Homo sapiens ARF1 – ADP-ribosylation factor 1 (entries 1 to 253 of 507)

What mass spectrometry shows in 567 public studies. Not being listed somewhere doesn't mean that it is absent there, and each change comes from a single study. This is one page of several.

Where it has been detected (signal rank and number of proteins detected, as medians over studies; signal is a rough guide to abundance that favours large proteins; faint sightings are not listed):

  jejunal enteroids: rank 61 of 6700 (1 study)
  induced hepatocytes: rank 57 of 5900 (1 study)
  NBL-S cells: rank 48 of 3900 (1 study)
  NLF cells: rank 54 of 3600 (1 study)
  NCI-H292 cells: rank 71 of 6000 (1 study)
  KM12C cells: rank 84 of 6800 (1 study)
  ovarian tumor: rank 98 of 8900 (1 study)
  jejunal mucosa: rank 84 of 6400 (1 study)
  HCCLM3 cells: rank 83 of 5800 (1 study)
  KM12SM cells: rank 93 of 6700 (1 study)
  intestinal epithelial cell monolayers: rank 89 of 5500 (1 study)
  colon goblet cells: rank 110 of 6800 (1 study)
  HCC827 cells: rank 90 of 4500 (2 studies, 70 to 110)
  T47D cells: rank 81 of 3600 (5 studies, 43 to 780)
  AMO-1 cells: rank 99 of 5300 (1 study)
  RERF-LC-KJ cells: rank 81 of 3300 (1 study)
  skin organoid epidermis: rank 120 of 7100 (1 study)
  AC16 cells: rank 120 of 6500 (2 studies, 66 to 160)
  jejunal enterocytes: rank 120 of 6200 (1 study)
  intestinal organoid monolayers (Homo sapiens with microbial community): rank 130 of 6300 (1 study)
  bone marrow mesenchymal progenitor cells: rank 94 of 3500 (1 study)
  EGI-1 cells: rank 130 of 5800 (1 study)
  PSN1 cells: rank 170 of 8900 (1 study)
  BJ fibroblasts: rank 91 of 2500 (1 study)
  prostate tumor xenograft: rank 75 of 1500 (1 study)
  temporal cortex: rank 140 of 5300 (1 study)
  ABC-1 cells: rank 120 of 3300 (1 study)
  Tig120 fibroblasts: rank 120 of 3500 (1 study)
  HMy2.C1R cells: rank 180 of 7700 (1 study)
  transplanted colon organoids: rank 140 of 4700 (1 study)
  HFF-1 cells (Homo sapiens with Monkeypox virus): rank 120 of 3000 (1 study)
  organotypic epidermis: rank 170 of 6700 (1 study)
  Ramos cells: rank 140 of 4500 (3 studies, 100 to 170)
  colon organoids: rank 190 of 7500 (1 study)
  HCT-15 cells: rank 160 of 5400 (1 study)
  HPAC cells: rank 180 of 6100 (1 study)
  DKFZ-BT66 cells: rank 170 of 5700 (1 study)
  PANC-1 cells: rank 180 of 5900 (5 studies, 130 to 580)
  Panc 10.05 cells: rank 170 of 5500 (1 study)
  substantia nigra: rank 160 of 4800 (3 studies, 130 to 780)
  NCI-H660 cells: rank 230 of 9500 (1 study)
  A549 cells (Homo sapiens with Influenza A virus): rank 180 of 5600 (3 studies, 130 to 730)
  patient-derived tumoroids: rank 200 of 6600 (1 study)
  GAMG cells: rank 210 of 7000 (2 studies, 120 to 300)
  enteroids: rank 200 of 6300 (1 study)
  U-87 MG cells: rank 230 of 7900 (2 studies, 140 to 310)
  colorectal tumor: rank 200 of 6100 (3 studies, 170 to 210)
  Huh7 cells (Homo sapiens with Dengue virus): rank 110 of 1800 (1 study)
  colon cancer cells: rank 210 of 6100 (1 study)
  H1299 cells: rank 230 of 7300 (3 studies, 210 to 260)
  DLD-1 cells: rank 220 of 6600 (3 studies, 200 to 1400)
  gingival fibroblasts (Homo sapiens with Human alphaherpesvirus 1): rank 200 of 5200 (1 study)
  MEG-01 cells: rank 240 of 7400 (1 study)
  iPSC-derived endothelial cells: rank 230 of 6700 (1 study)
  placenta barrier model: rank 240 of 7000 (1 study)
  CD34+ bone marrow cells: rank 180 of 4100 (1 study)
  PC-3 cells: rank 230 of 6400 (7 studies, 58 to 570)
  DU145 cells: rank 230 of 6200 (2 studies, 120 to 340)
  HEK293 cells: rank 240 of 6200 (24 studies, middle half 150 to 410)
  head and neck squamous cell carcinoma tumor: rank 290 of 9200 (1 study)
  induced pluripotent stem cells: rank 260 of 7500 (8 studies, middle half 230 to 420)
  THP-1 macrophages: rank 230 of 5500 (4 studies, 140 to 530)
  AML blasts: rank 220 of 5000 (1 study)
  OVCAR-8 cells: rank 240 of 6000 (1 study)
  breast: rank 200 of 4200 (2 studies, 160 to 240)
  HMC3 cells: rank 280 of 8200 (1 study)
  NCI-H2030 cells: rank 220 of 5000 (1 study)
  Caco-2 cells: rank 240 of 6000 (4 studies, 160 to 700)
  MCF-7 cells: rank 230 of 5400 (17 studies, middle half 120 to 730)
  induced neurons: rank 270 of 7000 (2 studies, 180 to 350)
  RKO cells: rank 260 of 6600 (4 studies, 160 to 4700)
  N/TERT keratinocytes: rank 220 of 4700 (1 study)
  cardiac fibroblasts: rank 180 of 3200 (2 studies, 180 to 190)
  HFF-1 cells (Homo sapiens with Human betaherpesvirus 5): rank 230 of 5100 (1 study)
  adipose-derived stem cells: rank 180 of 3100 (1 study)
  low-density neutrophils: rank 190 of 3200 (1 study)
  peripheral blood leukemia cells: rank 260 of 5600 (2 studies, 160 to 350)
  A549 cells (Homo sapiens with Severe acute respiratory syndrome coronavirus 2): rank 250 of 5500 (2 studies, 140 to 360)
  DKFZ-BT40 cells: rank 260 of 5600 (1 study)
  Huh7 cells (Homo sapiens with Zika virus): rank 150 of 1800 (1 study)
  NALM-6 cells: rank 310 of 8100 (1 study)
  LNCaP cells: rank 270 of 6000 (7 studies, 66 to 450)
  circulating osteoprogenitor cells: rank 190 of 2900 (1 study)
  ML-2 cells: rank 270 of 5800 (1 study)
  KG-1 cells: rank 270 of 6000 (1 study)
  liver sinusoidal endothelial cells: rank 290 of 6800 (1 study)
  HFF-1 cells: rank 220 of 4000 (3 studies, 110 to 2300)
  AsPC-1 cells: rank 260 of 5300 (2 studies, 91 to 430)
  cultured breast cell line: rank 300 of 6900 (1 study)
  colon mucosa: rank 200 of 3100 (2 studies, 170 to 240)
  Huh7 cells (Homo sapiens with Poliovirus): rank 160 of 1800 (1 study)
  HepG2 cells: rank 300 of 6400 (10 studies, middle half 170 to 890)
  22Rv1 cells: rank 280 of 5400 (4 studies, 56 to 930)
  high-grade glioma: rank 260 of 4600 (1 study)
  blood neutrophils: rank 240 of 3800 (3 studies, 140 to 320)
  frontal cortex: rank 270 of 5100 (2 studies, 57 to 490)
  OCI-AML3 cells: rank 260 of 4500 (2 studies, 170 to 350)
  myocardium: rank 300 of 6000 (1 study)
  brain microvascular endothelial cells: rank 280 of 5100 (2 studies, 270 to 290)
  MM6 cells: rank 310 of 5900 (1 study)
  white matter: rank 290 of 5200 (2 studies, 180 to 400)
  MM.1S cells: rank 320 of 5900 (5 studies, 47 to 670)
  JHOC-5 cells: rank 340 of 6900 (2 studies, 160 to 520)
  placental villi (Homo sapiens with Zika virus): rank 240 of 3200 (1 study)
  SW1990 cells: rank 350 of 7000 (1 study)
  Mono-Mac-6 cells: rank 320 of 6000 (1 study)
  oocytes: rank 180 of 1900 (1 study)
  neural progenitor cells: rank 200 of 2200 (3 studies, 160 to 380)
  SKM-1 cells: rank 340 of 6000 (1 study)
  K562 cells: rank 370 of 6900 (14 studies, middle half 250 to 720)
  A549 cells: rank 370 of 6900 (14 studies, middle half 290 to 710)
  cortical neurons: rank 210 of 2200 (1 study)
  ME-1 cells: rank 350 of 5800 (1 study)
  OPM-2 cells: rank 420 of 8100 (1 study)
  kidney cortex: rank 360 of 6200 (1 study)
  BE(2)-C cells: rank 350 of 5400 (2 studies, 330 to 360)
  A375 cells: rank 350 of 5500 (7 studies, 160 to 3600)
  middle temporal gyrus: rank 270 of 3200 (1 study)
  THP-1 cells: rank 370 of 6100 (6 studies, 120 to 1700)
  RT-112 cells: rank 240 of 2600 (1 study)
  SW480 cells: rank 400 of 6900 (5 studies, 100 to 710)
  KG-1a cells: rank 370 of 6000 (1 study)
  germinal vesicle oocytes: rank 370 of 6000 (1 study)
  tumor-associated macrophages: rank 330 of 4700 (2 studies, 48 to 610)
  MelJuSo cells: rank 340 of 5000 (2 studies, 200 to 480)
  melanoma cells: rank 380 of 6100 (2 studies, 250 to 500)
  placental villi: rank 280 of 3200 (1 study)
  peripheral blood AML blasts: rank 360 of 5500 (1 study)
  OCI-AML5 cells: rank 370 of 5900 (1 study)
  SH-SY5Y cells: rank 410 of 7000 (11 studies, middle half 260 to 860)
  MDA-MB-468 cells: rank 310 of 4000 (3 studies, 150 to 610)
  NB4 cells: rank 380 of 6000 (1 study)
  OV81.2 cells: rank 420 of 7200 (1 study)
  skin tumor: rank 110 of 530 (1 study)
  sensorimotor cortex: rank 280 of 3200 (1 study)
  keratinocytes: rank 320 of 4200 (3 studies, 63 to 460)
  HFFF-TERT fibroblasts (Homo sapiens with Vaccinia virus): rank 380 of 5800 (1 study)
  PL-21 cells: rank 380 of 5700 (1 study)
  A549 cells (Homo sapiens with Influenza B virus): rank 370 of 5300 (1 study)
  thoracic aorta: rank 420 of 6800 (1 study)
  HFFF-TERT fibroblasts: rank 390 of 5700 (1 study)
  LM2 cells: rank 440 of 7400 (1 study)
  SD-1 cells: rank 390 of 5700 (1 study)
  brain organoids (Homo sapiens with Oropouche virus): rank 370 of 5200 (1 study)
  glioma stem cells: rank 380 of 5300 (2 studies, 300 to 450)
  2-cell embryo: rank 400 of 6100 (1 study)
  SeAx cells: rank 310 of 3500 (1 study)
  HEK293T cells: rank 410 of 6000 (20 studies, middle half 200 to 1100)
  SET-2 cells: rank 410 of 5900 (1 study)
  MV4-11 cells: rank 380 of 5200 (4 studies, 100 to 1100)
  CD4+ T cells: rank 470 of 7700 (2 studies, 360 to 570)
  THP-1 macrophages (Homo sapiens with Vaccinia virus): rank 460 of 7200 (1 study)
  umbilical cord blood: rank 250 of 2200 (1 study)
  A549-ACE2 cells: rank 370 of 4700 (2 studies, 330 to 420)
  hepatic stellate cells: rank 440 of 6400 (1 study)
  MIA PaCa-2 cells: rank 390 of 5100 (5 studies, 360 to 420)
  cholangiocytes: rank 480 of 7500 (1 study)
  SIG-M5 cells: rank 430 of 5800 (1 study)
  A549-ACE2 cells (Homo sapiens with Severe acute respiratory syndrome coronavirus 2): rank 390 of 5000 (2 studies, 380 to 410)
  left ventricle myocardium: rank 310 of 2800 (1 study)
  UT-7 cells: rank 440 of 5900 (1 study)
  EOL-1 cells: rank 440 of 5900 (1 study)
  QBI-293 cells: rank 480 of 7000 (1 study)
  sonicate fluid: rank 300 of 2700 (1 study)
  HAP1 cells: rank 480 of 7000 (5 studies, 200 to 5200)
  786-O cells: rank 240 of 1600 (1 study)
  SiHa cells: rank 220 of 1400 (1 study)
  thymus: rank 330 of 3100 (1 study)
  monocyte-derived macrophages: rank 410 of 4600 (6 studies, 97 to 720)
  articular chondrocytes: rank 510 of 7200 (1 study)
  U-937 cells: rank 460 of 5800 (3 studies, 400 to 2000)
  U2OS cells: rank 480 of 6400 (7 studies, 110 to 4100)
  glomerulus: rank 230 of 1400 (2 studies, 150 to 310)
  stem cell-derived cardiomyocyte aggregates: rank 380 of 4000 (1 study)
  KURAMOCHI cells: rank 440 of 5100 (1 study)
  PLB-985 cells: rank 470 of 5900 (1 study)
  granulosa cells: rank 380 of 3700 (2 studies, 360 to 390)
  A549-ACE2 cells (Homo sapiens with Severe acute respiratory syndrome-related coronavirus): rank 430 of 4800 (1 study)
  C-33 A cells: rank 230 of 1400 (1 study)
  meningioma: rank 210 of 1100 (1 study)
  OECM-1 cells: rank 530 of 6700 (1 study)
  MDA-MB-231 cells: rank 460 of 5100 (18 studies, middle half 270 to 1300)
  HCT116 cells: rank 530 of 6700 (12 studies, middle half 200 to 2000)
  BJ-5ta cells: rank 520 of 6400 (1 study)
  Caco-2 cells (Homo sapiens with Severe acute respiratory syndrome coronavirus 2): rank 520 of 6300 (2 studies, 380 to 660)
  neural retina: rank 190 of 810 (1 study)
  pleura: rank 490 of 5500 (1 study)
  RS4;11 cells: rank 500 of 5800 (1 study)
  LP-1 cells: rank 600 of 8100 (1 study)
  RCC4 cells: rank 530 of 6300 (1 study)
  Calu-3 cells (Homo sapiens with Severe acute respiratory syndrome coronavirus 2): rank 510 of 5700 (2 studies, 130 to 880)
  CaOV3 cells: rank 480 of 5000 (1 study)
  H441 cells: rank 600 of 7700 (2 studies, 580 to 610)
  ocular surface: rank 270 of 1600 (1 study)
  MAST109 cells: rank 650 of 8700 (1 study)
  A2780 cells: rank 540 of 6100 (2 studies, 450 to 640)
  coronary artery smooth muscle cells: rank 420 of 3600 (2 studies, 370 to 470)
  MSTO-211H spheroids: rank 130 of 360 (1 study)
  SCC-25 cells: rank 410 of 3300 (1 study)
  HEL92.1.7 cells: rank 540 of 5800 (1 study)
  acute myeloid leukemia cells: rank 470 of 4300 (1 study)
  KM12 cells: rank 590 of 6700 (1 study)
  KCNR cells: rank 670 of 8700 (1 study)
  A549 cells (Homo sapiens with Human adenovirus C serotype 5): rank 540 of 5600 (1 study)
  diffuse intrinsic pontine glioma cells: rank 370 of 2600 (1 study)
  HepaRG cells: rank 340 of 2200 (3 studies, 150 to 670)
  SK-MEL-28 cells: rank 410 of 3100 (1 study)
  Mast97 cells: rank 690 of 8700 (1 study)
  lymphoblastoid cells: rank 450 of 3600 (2 studies, 300 to 610)
  sperm: rank 370 of 2400 (4 studies, 98 to 920)
  ES-2 cells: rank 530 of 4800 (1 study)
  Patu-T cells: rank 400 of 2800 (1 study)
  293T cells (Homo sapiens with Severe acute respiratory syndrome coronavirus 2): rank 670 of 7600 (1 study)
  HaCaT cells: rank 320 of 1800 (3 studies, 150 to 470)
  SW620 cells: rank 530 of 4700 (4 studies, 90 to 790)
  UPMD2 cells: rank 440 of 3200 (1 study)
  Huh7 cells: rank 650 of 7000 (8 studies, middle half 300 to 880)
  carotid atherosclerotic plaque: rank 430 of 3000 (2 studies, 400 to 450)
  hTERT-BJ-5ta fibroblasts: rank 380 of 2300 (1 study)
  trophoblast stem cells: rank 520 of 4400 (1 study)
  cerebellum: rank 440 of 3100 (2 studies, 97 to 780)
  UPMM2 cells: rank 430 of 3000 (1 study)
  air-liquid interface bronchial epithelial cultures (Homo sapiens with Rhinovirus C): rank 350 of 1900 (1 study)
  breast tumor: rank 540 of 4600 (3 studies, 420 to 850)
  VM-Cub-1 cells: rank 390 of 2400 (1 study)
  293T cells: rank 700 of 7600 (1 study)
  BeWo b30 cells: rank 510 of 4000 (1 study)
  SU-DIPGXIII cells: rank 420 of 2600 (1 study)
  Kasumi-1 cells: rank 540 of 4500 (2 studies, 440 to 650)
  cardiac microtissue: rank 470 of 3300 (1 study)
  OVSAHO cells: rank 580 of 5000 (1 study)
  HSC-6 cells: rank 470 of 3200 (1 study)
  NIH:OVCAR-3 cells: rank 580 of 4900 (1 study)
  UM-UC-3 cells: rank 460 of 3100 (1 study)
  breast milk: rank 180 of 460 (1 study)
  JSQ-3 cells: rank 490 of 3300 (1 study)
  OCI-AML2 cells: rank 570 of 4400 (2 studies, 350 to 790)
  IGROV1 cells: rank 620 of 5200 (1 study)
  T-ALL cells: rank 750 of 7500 (1 study)
  blastocyst: rank 670 of 5800 (1 study)
  MRC-5 cells: rank 520 of 3500 (1 study)
  cortical plate: rank 450 of 2600 (1 study)
  foreskin fibroblasts: rank 870 of 9000 (1 study)
  platelets: rank 500 of 2800 (4 studies, 130 to 1200)
  skin: rank 390 of 1700 (5 studies, 280 to 950)
  fibroblasts (Homo sapiens with human cytomegalovirus): rank 770 of 6600 (1 study)
  primary hepatocytes: rank 400 of 1700 (1 study)
  Huh7 cells (Homo sapiens with Severe acute respiratory syndrome coronavirus 2): rank 830 of 7600 (1 study)
  left ventricle: rank 750 of 6200 (3 studies, 500 to 1000)
  OV231 cells: rank 810 of 7200 (1 study)
  UPMM3 cells: rank 550 of 3200 (1 study)
  OVCAR-3 cells: rank 830 of 7300 (1 study)
  endothelial cells: rank 650 of 4300 (1 study)